LOC100857197, Uncharacterized protein in Gallus gallus

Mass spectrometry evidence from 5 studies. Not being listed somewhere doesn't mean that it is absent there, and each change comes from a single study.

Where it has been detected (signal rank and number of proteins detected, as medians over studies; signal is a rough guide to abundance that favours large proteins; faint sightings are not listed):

* liver  #1000 of 5300 (1 study)
* bursa of Fabricius (Gallus gallus with Reticuloendotheliosis virus)  #2300 of 5600 (1 study)
* chondrogenic micromass culture  #3000 of 5900 (1 study)
* brain  #4100 of 6300 (1 study)

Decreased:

* chondrogenic micromass cultures from chicken embryonic limb bud chondroprogenitor cells | day 6 vs day 1 of chondrogenic culture | 1.8-fold (n=3)

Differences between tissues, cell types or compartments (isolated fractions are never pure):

* Gallus gallus embryo cells | migrasomes (trypsin) vs cell body | 2-fold higher (n=2)